**CBSL, Cystathionine beta-synthase-like protein in Homo sapiens**

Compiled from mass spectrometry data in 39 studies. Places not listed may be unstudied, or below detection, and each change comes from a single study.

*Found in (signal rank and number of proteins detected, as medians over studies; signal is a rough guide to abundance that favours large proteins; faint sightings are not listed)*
NB1 cells: no. 340 of 6700 (1 study)
differentiated neural progenitor cells: no. 360 of 5900 (1 study)
OCI-AML3 cells: no. 410 of 2900 (1 study)
A673 cells: no. 730 of 6300 (1 study)
MCF7-TR cells: no. 340 of 1300 (1 study)
D283 Med cells: no. 1100 of 9600 (1 study)
Ramos cells: no. 780 of 4300 (2 studies, 760 to 790)
liver microtissues: no. 440 of 1300 (1 study)
iPSC-derived podocytes: no. 720 of 3400 (1 study)
MEL202 R625G-DEG cells: no. 1400 of 7900 (1 study)
GSC456 glioblastoma stem cells: no. 1300 of 7000 (1 study)
cervical squamous cell carcinoma cells: no. 1600 of 6300 (1 study)
coronary artery smooth muscle cells: no. 1300 of 3600 (2 studies, 1200 to 1400)
low-grade serous ovarian carcinoma cell lines: no. 1700 of 5500 (1 study)
Ewing sarcoma xenograft tumors (Homo sapiens with Mus musculus): no. 1700 of 5600 (1 study)
hippocampus: no. 1600 of 4100 (2 studies, 1500 to 1700)
THP-1 macrophages: no. 1700 of 4800 (2 studies, 1700 to 1800)
ovarian carcinoma: no. 1700 of 4400 (1 study)
iPSC-derived neuronal cells: no. 2300 of 7600 (1 study)
SeAx cells: no. 1500 of 3500 (1 study)
white matter: no. 2300 of 6900 (1 study)
iPSC-derived neural cells: no. 2500 of 8300 (1 study)
occipital cortex: no. 1800 of 3800 (1 study)
NALM-6 cells: no. 2700 of 8100 (1 study)
BT12 cells: no. 1500 of 2400 (1 study)
hippocampal graft (Homo sapiens with Mus musculus): no. 2800 of 7600 (1 study)
ovarian clear cell carcinoma cells: no. 2600 of 6100 (1 study)
MCF7 and T47D cells: no. 3300 of 7400 (1 study)
frontal cortex: no. 2600 of 3700 (1 study)
exocrine pancreas parenchyma: no. 3300 of 5900 (1 study)
astrocytes: no. 3500 of 5600 (1 study)
astrocytes (Homo sapiens with Severe acute respiratory syndrome coronavirus 2): no. 3700 of 5600 (1 study)

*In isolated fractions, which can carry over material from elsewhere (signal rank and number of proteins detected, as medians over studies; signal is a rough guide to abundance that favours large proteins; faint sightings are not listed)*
fetal cortex cerebroids, cellular CHAPS-soluble fraction: no. 460 of 2700 (1 study)
fetal cortex cerebroids, soluble ECM fraction: no. 680 of 2800 (1 study)
fetal cortex cerebroids, insoluble extracellular matrix fraction: no. 700 of 2500 (1 study)

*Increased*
fresh-frozen tumour tissue from patients with liver or bile duct cancers | hepatocellular carcinoma vs intrahepatic cholangiocarcinoma on normal liver | 29x (n=6)

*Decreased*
conditioned medium of human DiFi colorectal cancer cells | 3D bioreactor vs 2D plate culture, exomeres | quantified only in Exomere 2D (n=3)
human GSC456 glioblastoma stem cells | YRDC knockdown vs control knockdown, both in high threonine medium | 1.7x (n=4)
human iPSC-derived cardiomyocytes | day 60 vs day 5 of maturation, cTnC D65A mutant | 4.7x (n=3)
immortalized human KM155C25 skeletal muscle satellite cells | differentiation day 1 (24 h) vs proliferating myoblasts (day -1) | 1.6x (n=3)
immortalized human KM155C25 skeletal muscle satellite cells | differentiation day 2 (48 h) vs proliferating myoblasts (day -1) | 1.6x (n=3)
liver tissue of hepatocellular carcinoma patients | hepatocellular carcinoma tumor vs matched adjacent non-tumor tissue | 5.4x (n=8)
human ReNcell neural stem cells differentiated into neurons | day 3 vs day 0 of neuronal induction, 2D culture | 1.7x (n=2)
human ReNcell neural stem cells differentiated into neurons | day 8 vs day 0 of neuronal induction, 2D culture | 2x (n=2)
human ReNcell neural stem cells differentiated into neurons | day 18 vs day 0 of neuronal induction, 2D culture | 2x (n=2)
human ReNcell neural stem cells differentiated into neurons | day 3 vs day 0 of neuronal induction, 3D culture | 1.8x (n=2); this study has 2 more such comparisons